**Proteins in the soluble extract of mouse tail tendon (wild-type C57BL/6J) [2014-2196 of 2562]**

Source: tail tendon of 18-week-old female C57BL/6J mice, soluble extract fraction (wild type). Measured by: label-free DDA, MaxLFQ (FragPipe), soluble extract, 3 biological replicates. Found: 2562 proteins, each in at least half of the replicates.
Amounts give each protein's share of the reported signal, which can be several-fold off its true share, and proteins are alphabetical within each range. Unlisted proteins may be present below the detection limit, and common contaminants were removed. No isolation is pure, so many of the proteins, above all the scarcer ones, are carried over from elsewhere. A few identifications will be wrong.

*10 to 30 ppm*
Abca9: usual location: membrane; Acat2: usual location: cytoplasm and cytosol; Acot2: usual location: mitochondrion; Adam10: usual location: cell membrane and Golgi; Agl; Ago2: usual location: cytoplasm and p-body; Ank2: usual location: cytoplasm and cytoskeleton; Apeh: usual location: cytoplasm; App: usual location: cell membrane and membrane; Arfgap2: usual location: cytoplasm and Golgi; Arhgef40: usual location: cytoplasm; Atox1; Atp1a3: usual location: cell membrane; Atp5pf: usual location: mitochondrion; Atp6ap1: usual location: endoplasmic reticulum and cytoplasmic vesicle; Atp6v0a4: usual location: apical cell membrane and basolateral cell membrane; Bak1: usual location: mitochondrion; Birc6: usual location: Golgi and endosome; Bpnt2: usual location: Golgi; Cab39: usual location: cytoplasm; Cab39l; Cacybp: usual location: nucleus and cytoplasm.
Cadm1: usual location: cell membrane and synaptic cell membrane; Ccar1: usual location: cytoplasm and perinuclear region; Cd276: usual location: membrane; Cdc37: usual location: cytoplasm; Cds2: usual location: endoplasmic reticulum; Cfl2: usual location: nucleus and cytoplasm; Ckap5: usual location: cytoplasm and cytoskeleton; Clip2: usual location: cytoplasm and cytoskeleton; Cmas: usual location: nucleus; Cope: usual location: cytoplasm and Golgi; Cops3: usual location: cytoplasm and nucleus; Daam2; Dclk1; Dctn4: usual location: cytoplasm and cytoskeleton; Diaph2; Dkc1: usual location: nucleus and nucleolus; Dnajb6: usual location: cytoplasm and perinuclear region; Dock7: usual location: cell projection and axon; Dpep1: usual location: apical cell membrane and cell projection; Dpysl5: usual location: cytoplasm; Ecpas: usual location: endoplasmic reticulum and endosome; Elp1: usual location: cytoplasm and nucleus.
Epn1: usual location: cytoplasm and cell membrane; Ermp1: usual location: endoplasmic reticulum; Fabp4: usual location: cytoplasm and nucleus; Fabp5: usual location: cytoplasm and nucleus; Fam20b: usual location: Golgi; Fam98a; Fap: usual location: cell surface and cell membrane; Farp1: usual location: cell membrane and synapse; Fat4: usual location: membrane; Fkbp15: usual location: cytoplasm and cell projection; Fmnl1: usual location: cytoplasm and cell membrane; Fubp3; Gabarapl2: usual location: cytoplasmic vesicle and autophagosome; Gale; Gba1: usual location: lysosome; Git1: usual location: cytoplasm and presynapse; Glod4: usual location: mitochondrion; Glyr1; Gmps: usual location: cytoplasm and cytosol; Golga5: usual location: Golgi; Gpd1l: usual location: cytoplasm; Gpx8: usual location: membrane.
Gsk3b: usual location: cytoplasm and nucleus; H6pd: usual location: endoplasmic reticulum; Hnrnph2: usual location: nucleus and nucleoplasm; Igkv4-55; Ilvbl: usual location: endoplasmic reticulum; Iqgap2; Itgam: usual location: cell membrane and membrane raft; Itm2c: usual location: lysosome and cell membrane; Kgd4: usual location: mitochondrion; Kif21a: usual location: cytoplasm and cytoskeleton; Kirrel1: usual location: cell membrane; Krt19; Lactb: usual location: mitochondrion; Lclat1: usual location: endoplasmic reticulum; Loxl2: usual location: secreted and extracellular space; Lpcat2: usual location: endoplasmic reticulum and Golgi; Mars1: usual location: cytoplasm and cytosol; Mecr: usual location: mitochondrion; Mindy1; Mink1: usual location: cytoplasm and postsynaptic density; Mrgprf: usual location: cell membrane; Mrpl22: usual location: mitochondrion.
Msln: usual location: cell membrane and Golgi; Mtdh: usual location: endoplasmic reticulum and nucleus; Mtmr9: usual location: cytoplasm and cell projection; Mtx1: usual location: mitochondrion; Myg1: usual location: nucleus and nucleoplasm; Myom2; Nagk; Ndufb1: usual location: mitochondrion; Nes; Ngly1: usual location: cytoplasm; Nif3l1: usual location: cytoplasm and nucleus; Nradd: usual location: cell membrane and nucleus; Nrm: usual location: nucleus; Nudt16: usual location: nucleus and nucleolus; Nup62: usual location: nucleus and nuclear pore complex; Ociad1: usual location: endosome; P2rx4: usual location: cell membrane and lysosome; Pabpc4; Parvb: usual location: cell junction and focal adhesion; Pdlim1: usual location: cytoplasm and cytoskeleton; Pdlim7: usual location: cytoplasm and cytoskeleton; Pds5b: usual location: nucleus.
Pdxdc1; Pfkl: usual location: cytoplasm; Pgam2; Pgm2l1: usual location: cytoplasm and cytosol; Pi4k2a: usual location: Golgi and membrane raft; Polr2b: usual location: nucleus; Polr2h: usual location: nucleus and nucleolus; Ppid: usual location: cytoplasm and nucleus; Ppme1; Ppox: usual location: mitochondrion; Ppp1r9b: usual location: cytoplasm and cytoskeleton; Psme2; Ptpre: usual location: cell membrane and cytoplasm; Rab12: usual location: recycling endosome membrane and lysosome; Rab33b: usual location: Golgi and preautophagosomal structure membrane; Rab7b: usual location: late endosome and lysosome; Rad21: usual location: nucleus and chromosome; Rbbp7: usual location: nucleus; Rbm25: usual location: nucleus and cytoplasm; Rcc1: usual location: nucleus and chromosome; Rdh14; Rnps1: usual location: nucleus and cytoplasm.
Rp2: usual location: cell membrane and cell projection; Rpl37a: usual location: cytoplasm; Rras2: usual location: cell membrane and Golgi; Rusf1: usual location: membrane; Samd9l: usual location: early endosome and mitochondrion; Sdr39u1; Sirpa: usual location: membrane; Slc25a10: usual location: mitochondrion; Slc43a3: usual location: basolateral cell membrane; Slc4a1: usual location: cell membrane and basolateral cell membrane; Slc66a3: usual location: membrane; Slc9a6: usual location: endosome membrane and recycling endosome membrane; Smarca5: usual location: nucleus and chromosome; Smarcc2: usual location: nucleus; Snrnp40: usual location: nucleus; Snrpa1: usual location: nucleus; Snx12: usual location: membrane; Spon1: usual location: secreted and extracellular space; Spryd4; Src: usual location: cell membrane and mitochondrion; Stk3: usual location: cytoplasm and nucleus; Sts: usual location: microsome membrane and endoplasmic reticulum.
Stub1: usual location: cytoplasm and nucleus; Syne3: usual location: nucleus and rough endoplasmic reticulum; Tbc1d15: usual location: cytoplasm; Tbc1d8b: usual location: cytoplasm and cytosol; Timm13: usual location: mitochondrion; Tom1l2; Tpd52; Trap1: usual location: mitochondrion; Trappc12: usual location: endoplasmic reticulum and nucleus; Trappc5: usual location: Golgi and endoplasmic reticulum; Trim47: usual location: cytoplasm and nucleus; Trip10: usual location: cytoplasm and cytoskeleton; Trnt1: usual location: mitochondrion and cytoplasm; Tspan15: usual location: cell membrane and late endosome membrane; Tubg1: usual location: cytoplasm and cytoskeleton; U2af1: usual location: nucleus; U2af2: usual location: nucleus; Uba3; Uba5: usual location: cytoplasm and nucleus; Ube3c; Ublcp1: usual location: nucleus; Usp14: usual location: cytoplasm and cell membrane.
Vamp7: usual location: cytoplasmic vesicle and secretory vesicle membrane; Vps35l: usual location: membrane and endosome; Vwa1: usual location: secreted and extracellular space; Wdr5: usual location: nucleus; Wdr77: usual location: nucleus and cytoplasm; Xxylt1: usual location: endoplasmic reticulum; Zfpl1: usual location: Golgi.